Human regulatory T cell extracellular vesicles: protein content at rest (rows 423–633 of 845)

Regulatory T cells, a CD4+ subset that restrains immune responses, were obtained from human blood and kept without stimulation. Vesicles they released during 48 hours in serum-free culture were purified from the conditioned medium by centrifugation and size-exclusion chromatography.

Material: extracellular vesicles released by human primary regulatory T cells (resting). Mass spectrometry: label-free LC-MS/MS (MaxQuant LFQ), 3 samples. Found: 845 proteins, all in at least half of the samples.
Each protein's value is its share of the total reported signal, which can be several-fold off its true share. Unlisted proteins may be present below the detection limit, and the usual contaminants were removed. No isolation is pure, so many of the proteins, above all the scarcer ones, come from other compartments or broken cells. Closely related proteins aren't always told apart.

RDX Radixin | 0.018%, annotated in: cell membrane and cytoplasm
RAB14 Ras-related protein Rab-14 | 0.018%, annotated in: recycling endosome and early endosome membrane
ABRACL Costars family protein ABRACL | 0.018%
AKR1B1 Aldo-keto reductase family 1 member B1 | 0.018%, annotated in: cytoplasm
RRAS2 Ras-related protein R-Ras2 | 0.018%, annotated in: cell membrane and Golgi
SLC7A5 Large neutral amino acids transporter small subunit 1 | 0.018%, annotated in: apical cell membrane and cell membrane
GSR Glutathione reductase, mitochondrial | 0.018%, annotated in: mitochondrion and cytoplasm
EIF3C/EIF3CL Eukaryotic translation initiation factor 3 subunit C | 0.018%, annotated in: cytoplasm
HLA-DPB1 HLA class II histocompatibility antigen, DP beta 1 chain | 0.017%, annotated in: cell membrane and endoplasmic reticulum
LAT Linker for activation of T-cells family member 1 | 0.017%, annotated in: cell membrane
ESD S-formylglutathione hydrolase | 0.017%, annotated in: cytoplasm and cytoplasmic vesicle
PSMA4 Proteasome subunit alpha type-4 | 0.017%, annotated in: cytoplasm and nucleus
PSMB10 Proteasome subunit beta type-10 | 0.017%, annotated in: cytoplasm and nucleus
PSMB3 Proteasome subunit beta type-3 | 0.017%, annotated in: cytoplasm and nucleus
THBS4 Thrombospondin-4 | 0.017%, annotated in: endoplasmic reticulum and sarcoplasmic reticulum
CAPN2 Calpain-2 catalytic subunit | 0.017%, annotated in: cytoplasm and cell membrane
RPL11 Large ribosomal subunit protein uL5 | 0.017%, annotated in: nucleus and nucleolus
FTL Ferritin light chain | 0.017%, annotated in: cytoplasmic vesicle and autophagosome
SH3BGRL Adapter SH3BGRL | 0.017%, annotated in: cytoplasm and cytosol
YBX1 Y-box-binding protein 1 | 0.017%, annotated in: cytoplasm and nucleus
STK26 Serine/threonine-protein kinase 26 | 0.016%, annotated in: cytoplasm and Golgi
PSMB4 Proteasome subunit beta type-4 | 0.016%, annotated in: cytoplasm and nucleus
RASA2 Ras GTPase-activating protein 2 | 0.016%, annotated in: cytoplasm and perinuclear region
EMB Embigin | 0.016%, annotated in: cell membrane and synapse
PSMB2 Proteasome subunit beta type-2 | 0.016%, annotated in: cytoplasm and nucleus
ZDHHC5 Palmitoyltransferase ZDHHC5 | 0.016%, annotated in: cell membrane and synapse
PSMA3 Proteasome subunit alpha type-3 | 0.016%, annotated in: cytoplasm and nucleus
GPA33 Cell surface A33 antigen | 0.016%, annotated in: membrane
PRMT1 Protein arginine N-methyltransferase 1 | 0.015%, annotated in: nucleus and nucleoplasm
PPP2CA/PPP2CB Serine/threonine-protein phosphatase 2A catalytic subunit alpha isoform | 0.015%, annotated in: cytoplasm and nucleus
TBC1D10A TBC1 domain family member 10A | 0.015%, annotated in: cell projection and microvillus
SLC2A1 Solute carrier family 2, facilitated glucose transporter member 1 | 0.015%, annotated in: cell membrane and melanosome
HLA-DQA2 HLA class II histocompatibility antigen, DQ alpha 2 chain | 0.015%, annotated in: cell membrane and endoplasmic reticulum
RPL26/RPL26L1 Large ribosomal subunit protein uL24 | 0.015%, annotated in: cytoplasm
FCER1G High affinity immunoglobulin epsilon receptor subunit gamma | 0.015%, annotated in: cell membrane
PLEC Plectin | 0.015%, annotated in: cytoplasm and cytoskeleton
ICAM2 Intercellular adhesion molecule 2 | 0.015%, annotated in: membrane and cell projection
JCHAIN Immunoglobulin J chain | 0.015%, annotated in: secreted
RPS15A Small ribosomal subunit protein uS8 | 0.015%, annotated in: cytoplasm and nucleus
PFKL ATP-dependent 6-phosphofructokinase, liver type | 0.015%, annotated in: cytoplasm
PDIA3 Protein disulfide-isomerase A3 | 0.015%, annotated in: endoplasmic reticulum and melanosome
DBNL Drebrin-like protein | 0.015%, annotated in: cytoplasm and cytoskeleton
RPL21 Large ribosomal subunit protein eL21 | 0.015%, annotated in: cytoplasm and cytosol
ARHGAP25 Rho GTPase-activating protein 25 | 0.014%
SLC16A1 Monocarboxylate transporter 1 | 0.014%, annotated in: cell membrane and basolateral cell membrane
GZMA Granzyme A | 0.014%, annotated in: secreted and cytoplasmic granule
CD28 T-cell-specific surface glycoprotein CD28 | 0.014%, annotated in: cell membrane and cell surface
RPL14 Large ribosomal subunit protein eL14 | 0.014%, annotated in: cytoplasm
RNH1 Ribonuclease inhibitor | 0.014%, annotated in: cytoplasm and nucleus
CAPNS1 Calpain small subunit 1 | 0.014%, annotated in: cytoplasm and cell membrane
CLDND1 Claudin domain-containing protein 1 | 0.014%, annotated in: cell junction and tight junction
WASF2 Actin-binding protein WASF2 | 0.014%, annotated in: cytoplasm and cytoskeleton
CD19 B-lymphocyte antigen CD19 | 0.014%, annotated in: cell membrane and membrane raft
GSTO1 Glutathione S-transferase omega-1 | 0.014%, annotated in: cytoplasm and cytosol
IL2RG Cytokine receptor common subunit gamma | 0.014%, annotated in: cell membrane and cell surface
KCNAB2 Voltage-gated potassium channel subunit beta-2 | 0.014%, annotated in: cytoplasm and membrane
F11R Junctional adhesion molecule A | 0.014%, annotated in: cell junction and tight junction
SNAP23 Synaptosomal-associated protein 23 | 0.014%, annotated in: cell membrane and synapse
MYO1C Unconventional myosin-Ic | 0.014%, annotated in: cytoplasm and nucleus
ESYT1 Extended synaptotagmin-1 | 0.014%, annotated in: endoplasmic reticulum and cell membrane
ICOS Inducible T-cell costimulator | 0.014%, annotated in: cell membrane and secreted
CAT Catalase | 0.014%, annotated in: peroxisome
RP2 Protein XRP2 | 0.014%, annotated in: cell membrane and cell projection
EEF1D Elongation factor 1-delta | 0.014%, annotated in: nucleus
MOB3A MOB kinase activator 3A | 0.014%
STXBP2 Syntaxin-binding protein 2 | 0.013%
GRK6 G protein-coupled receptor kinase 6 | 0.013%, annotated in: membrane
PRPF19 Pre-mRNA-processing factor 19 | 0.013%, annotated in: nucleus and nucleoplasm
CNN2 Calponin-2 | 0.013%
CLIC3 Chloride intracellular channel protein 3 | 0.013%, annotated in: nucleus and membrane
CD226 CD226 antigen | 0.013%, annotated in: cell membrane
SERPINB1 Leukocyte elastase inhibitor | 0.013%, annotated in: secreted and cytoplasm
IST1 IST1 homolog | 0.013%, annotated in: cytoplasmic vesicle and cytoplasm
EIF2S3/EIF2S3B Eukaryotic translation initiation factor 2 subunit 3 | 0.013%, annotated in: cytoplasm and cytosol
CD300A CMRF35-like molecule 8 | 0.013%, annotated in: cell membrane
NUTF2 Nuclear transport factor 2 | 0.013%, annotated in: cytoplasm and cytosol
ERBIN Erbin | 0.013%, annotated in: cell junction and hemidesmosome
SET/SETSIP Protein SET | 0.013%, annotated in: cytoplasm and cytosol
SND1 Staphylococcal nuclease domain-containing protein 1 | 0.013%, annotated in: cytoplasm and nucleus
CBR1 Carbonyl reductase [NADPH] 1 | 0.012%, annotated in: cytoplasm
PPP1R18 Phostensin | 0.012%, annotated in: cytoplasm and cytoskeleton
C1QBP Complement component 1 Q subcomponent-binding protein, mitochondrial | 0.012%, annotated in: mitochondrion and nucleus
ATP6V1A V-type proton ATPase catalytic subunit A | 0.012%, annotated in: cytoplasm and cytosol
PRKCB Protein kinase C beta type | 0.012%, annotated in: cytoplasm and nucleus
CPNE1 Copine-1 | 0.012%, annotated in: nucleus and cytoplasm
GIMAP5 GTPase IMAP family member 5 | 0.012%, annotated in: lysosome and endosome
GPR183 G-protein coupled receptor 183 | 0.012%, annotated in: cell membrane
HNRNPH1 Heterogeneous nuclear ribonucleoprotein H | 0.012%, annotated in: nucleus and nucleoplasm
NAGK N-acetyl-D-glucosamine kinase | 0.012%
HSP90B1 Endoplasmin | 0.012%, annotated in: endoplasmic reticulum and sarcoplasmic reticulum lumen
STX7 Syntaxin-7 | 0.012%, annotated in: early endosome membrane
HNRNPC Heterogeneous nuclear ribonucleoproteins C1/C2 | 0.012%, annotated in: nucleus
DSTN Destrin | 0.012%
XPO1 Exportin-1 | 0.012%, annotated in: cytoplasm and nucleus
CAPG Macrophage-capping protein | 0.012%, annotated in: nucleus and cytoplasm
RPS10 Small ribosomal subunit protein eS10 | 0.012%, annotated in: cytoplasm and nucleus
TRPV2 Transient receptor potential cation channel subfamily V member 2 | 0.012%, annotated in: cell membrane and cytoplasm
NDRG1 Protein NDRG1 | 0.012%, annotated in: cytoplasm and cytosol
ARPC5L Actin-related protein 2/3 complex subunit 5-like protein | 0.012%, annotated in: cytoplasm and cytoskeleton
RAB5B Ras-related protein Rab-5B | 0.011%, annotated in: cell membrane and early endosome membrane
EIF4A2 Eukaryotic initiation factor 4A-II | 0.011%
UBE2L3 Ubiquitin-conjugating enzyme E2 L3 | 0.011%, annotated in: nucleus and cytoplasm
NCL Nucleolin | 0.011%, annotated in: nucleus and nucleolus
DOK2 Docking protein 2 | 0.011%
NAP1L1 Nucleosome assembly protein 1-like 1 | 0.011%, annotated in: nucleus and melanosome
ENO2 Gamma-enolase | 0.011%, annotated in: cytoplasm and cell membrane
GNLY Granulysin | 0.011%, annotated in: secreted
GPR171 G-protein coupled receptor 171 | 0.011%, annotated in: cell membrane
PSMB9 Proteasome subunit beta type-9 | 0.011%, annotated in: cytoplasm and nucleus
PRF1 Perforin-1 | 0.011%, annotated in: cytolytic granule and secreted
GLOD4 Glyoxalase domain-containing protein 4 | 0.011%, annotated in: mitochondrion
DNAJA2 DnaJ homolog subfamily A member 2 | 0.011%, annotated in: membrane
COPB2 Coatomer subunit beta' | 0.011%, annotated in: cytoplasm and cytosol
NAMPT Nicotinamide phosphoribosyltransferase | 0.011%, annotated in: nucleus and cytoplasm
PTBP1 Polypyrimidine tract-binding protein 1 | 0.011%, annotated in: nucleus
ISG20 Interferon-stimulated gene 20 kDa protein | 0.011%, annotated in: nucleus and nucleolus
STIP1 Stress-induced-phosphoprotein 1 | 0.011%, annotated in: cytoplasm and nucleus
ZC3HAV1 Zinc finger CCCH-type antiviral protein 1 | 0.011%, annotated in: cytoplasm and nucleus
MYO1F Unconventional myosin-If | 0.011%
RPL31 Large ribosomal subunit protein eL31 | 0.011%, annotated in: cytoplasm
DPYSL2 Dihydropyrimidinase-related protein 2 | 0.011%, annotated in: cytoplasm and cytosol
OTUB1 Ubiquitin thioesterase OTUB1 | 0.011%, annotated in: cytoplasm
ACSL4 Long-chain-fatty-acid--CoA ligase 4 | 0.011%, annotated in: mitochondrion and peroxisome
VPS37B Vacuolar protein sorting-associated protein 37B | 0.011%, annotated in: late endosome membrane
EPB41L2 Band 4.1-like protein 2 | 0.011%, annotated in: cytoplasm and cytoskeleton
EIF3B Eukaryotic translation initiation factor 3 subunit B | 0.011%, annotated in: cytoplasm and stress granule
RPS25 Small ribosomal subunit protein eS25 | 0.011%, annotated in: cytoplasm
PAFAH1B1 Platelet-activating factor acetylhydrolase IB subunit beta | 0.011%, annotated in: cytoplasm and cytoskeleton
F10 Coagulation factor X | 0.011%, annotated in: secreted
ILF2 Interleukin enhancer-binding factor 2 | 0.011%, annotated in: nucleus and nucleolus
HSPD1 60 kDa heat shock protein, mitochondrial | 0.011%, annotated in: mitochondrion
ANP32A Acidic leucine-rich nuclear phosphoprotein 32 family member A | 0.01%, annotated in: nucleus and cytoplasm
FYB1 FYN-binding protein 1 | 0.01%, annotated in: cytoplasm and nucleus
SOD1 Superoxide dismutase [Cu-Zn] | 0.01%, annotated in: cytoplasm and nucleus
EFHD2 EF-hand domain-containing protein D2 | 0.01%, annotated in: membrane raft
PGM1 Phosphoglucomutase-1 | 0.01%, annotated in: cytoplasm
RBBP4 Histone-binding protein RBBP4 | 0.01%, annotated in: nucleus and chromosome
SH2D1A SH2 domain-containing protein 1A | 0.0099%, annotated in: cytoplasm
RPL24 Large ribosomal subunit protein eL24 | 0.0099%, annotated in: cytoplasm
PTGES3 Prostaglandin E synthase 3 | 0.0098%, annotated in: cytoplasm
AP2B1 AP-2 complex subunit beta | 0.0098%, annotated in: cell membrane and membrane
DNM2 Dynamin-2 | 0.0098%, annotated in: cytoplasm and cytoskeleton
ILK Scaffold protein ILK | 0.0097%, annotated in: cell junction and focal adhesion
RPS17 Small ribosomal subunit protein eS17 | 0.0096%, annotated in: cytoplasm and nucleus
HSPA4 Heat shock 70 kDa protein 4 | 0.0096%, annotated in: cytoplasm
RAB2A Ras-related protein Rab-2A | 0.0096%, annotated in: endoplasmic reticulum and melanosome
CLTA Clathrin light chain A | 0.0096%, annotated in: cytoplasmic vesicle membrane and membrane
LTA4H Leukotriene A-4 hydrolase | 0.0095%, annotated in: cytoplasm
ITGAX Integrin alpha-X | 0.0095%, annotated in: membrane
COPA Coatomer subunit alpha | 0.0095%, annotated in: cytoplasm and Golgi
CHMP4B Charged multivesicular body protein 4b | 0.0094%, annotated in: cytoplasm and cytosol
NPTN Neuroplastin | 0.0094%, annotated in: cell membrane and postsynaptic density
RAB22A Ras-related protein Rab-22A | 0.0093%, annotated in: endosome membrane and cell membrane
SKAP1 Src kinase-associated phosphoprotein 1 | 0.0091%, annotated in: cytoplasm and nucleus
PABPC1 Polyadenylate-binding protein 1 | 0.0091%, annotated in: cytoplasm and stress granule
VPS35 Vacuolar protein sorting-associated protein 35 | 0.009%, annotated in: cytoplasm and membrane
RTCB RNA-splicing ligase RtcB homolog | 0.009%, annotated in: nucleus and cytoplasm
PACSIN2 Protein kinase C and casein kinase substrate in neurons protein 2 | 0.009%, annotated in: cytoplasm and cytoskeleton
TBC1D10C Carabin | 0.009%
GZMB Granzyme B | 0.009%, annotated in: secreted and cytolytic granule
DNAJC5 DnaJ homolog subfamily C member 5 | 0.0089%, annotated in: cytoplasm and cytosol
TAOK3 Serine/threonine-protein kinase TAO3 | 0.0088%, annotated in: cytoplasm and cell membrane
CRIP2 Cysteine-rich protein 2 | 0.0088%
ARF4 ADP-ribosylation factor 4 | 0.0087%, annotated in: Golgi and membrane
H2AZ2/H2AZ1 Histone H2A.V | 0.0087%, annotated in: nucleus and chromosome
DDB1 DNA damage-binding protein 1 | 0.0087%, annotated in: cytoplasm and nucleus
SYNCRIP Heterogeneous nuclear ribonucleoprotein Q | 0.0086%, annotated in: cytoplasm and microsome
GANAB Neutral alpha-glucosidase AB | 0.0085%, annotated in: endoplasmic reticulum and Golgi
SYNGR2 Synaptogyrin-2 | 0.0084%, annotated in: cytoplasmic vesicle membrane and cytoplasmic vesicle
HINT1 Adenosine 5'-monophosphoramidase HINT1 | 0.0084%, annotated in: cytoplasm and nucleus
PA2G4 Proliferation-associated protein 2G4 | 0.0083%, annotated in: cytoplasm and nucleus
PEF1 Peflin | 0.0083%, annotated in: cytoplasm and endoplasmic reticulum
UBE2D2/UBE2D3 Ubiquitin-conjugating enzyme E2 D2 | 0.0082%
TNIK TRAF2 and NCK-interacting protein kinase | 0.0082%, annotated in: nucleus and cytoplasm
VAMP2 Vesicle-associated membrane protein 2 | 0.0082%, annotated in: cytoplasmic vesicle and secretory vesicle
RPS7 Small ribosomal subunit protein eS7 | 0.0081%, annotated in: cytoplasm and cytoskeleton
ABCC1 Multidrug resistance-associated protein 1 | 0.0081%, annotated in: cell membrane and basolateral cell membrane
EVI2B Protein EVI2B | 0.0081%, annotated in: membrane
EVI2A Protein EVI2A | 0.008%, annotated in: membrane
DDX39B Spliceosome RNA helicase DDX39B | 0.008%, annotated in: nucleus and cytoplasm
AARS1 Alanine--tRNA ligase, cytoplasmic | 0.008%, annotated in: cytoplasm and nucleus
ACTR1A Alpha-centractin | 0.008%, annotated in: cytoplasm and cytoskeleton
RPA1 Replication protein A 70 kDa DNA-binding subunit | 0.008%, annotated in: nucleus and pml body
PPP1CB Serine/threonine-protein phosphatase PP1-beta catalytic subunit | 0.008%, annotated in: cytoplasm and nucleus
SF3B3 Splicing factor 3B subunit 3 | 0.0079%, annotated in: nucleus
MTHFD1 C-1-tetrahydrofolate synthase, cytoplasmic | 0.0079%, annotated in: cytoplasm
EIF3I Eukaryotic translation initiation factor 3 subunit I | 0.0079%, annotated in: cytoplasm
NPEPPS Puromycin-sensitive aminopeptidase | 0.0078%, annotated in: cytoplasm and cytosol
CYBB NADPH oxidase 2 | 0.0078%, annotated in: cell membrane
PPP1R7 Protein phosphatase 1 regulatory subunit 7 | 0.0078%, annotated in: nucleus
PRPS1 Ribose-phosphate pyrophosphokinase 1 | 0.0077%
INPP5D Phosphatidylinositol 3,4,5-trisphosphate 5-phosphatase 1 | 0.0076%, annotated in: cytoplasm and cell membrane
NCAM1 Neural cell adhesion molecule 1 | 0.0076%, annotated in: cell membrane and secreted
PSMD13 26S proteasome non-ATPase regulatory subunit 13 | 0.0076%
PSMD2 26S proteasome non-ATPase regulatory subunit 2 | 0.0076%
ABCE1 ATP-binding cassette sub-family E member 1 | 0.0075%, annotated in: cytoplasm and mitochondrion
PSMD11 26S proteasome non-ATPase regulatory subunit 11 | 0.0074%, annotated in: nucleus and cytoplasm
SF3B1 Splicing factor 3B subunit 1 | 0.0074%, annotated in: nucleus
TXNIP Thioredoxin-interacting protein | 0.0074%, annotated in: cytoplasm and nucleus
PPP1R16B Protein phosphatase 1 regulatory inhibitor subunit 16B | 0.0074%, annotated in: cell membrane and nucleus
SIGLEC7 Sialic acid-binding Ig-like lectin 7 | 0.0074%, annotated in: membrane
BUB3 Mitotic checkpoint protein BUB3 | 0.0074%, annotated in: nucleus and chromosome
TNFRSF4 Tumor necrosis factor receptor superfamily member 4 | 0.0074%, annotated in: membrane
MAP4K4 non-specific serine/threonine protein kinase | 0.0073%
PSMC6 26S proteasome regulatory subunit 10B | 0.0073%, annotated in: cytoplasm and nucleus
GOLGA7 Golgin subfamily A member 7 | 0.0073%, annotated in: Golgi
STK4 Serine/threonine-protein kinase 4 | 0.0073%, annotated in: cytoplasm and nucleus
MAPK1 Mitogen-activated protein kinase 1 | 0.0072%, annotated in: cytoplasm and cytoskeleton
FNBP1 Formin-binding protein 1 | 0.0072%, annotated in: cytoplasm and cytoskeleton
STAT3 Signal transducer and activator of transcription 3 | 0.0072%, annotated in: cytoplasm and nucleus
ABR Active breakpoint cluster region-related protein | 0.0072%, annotated in: cell projection and dendritic spine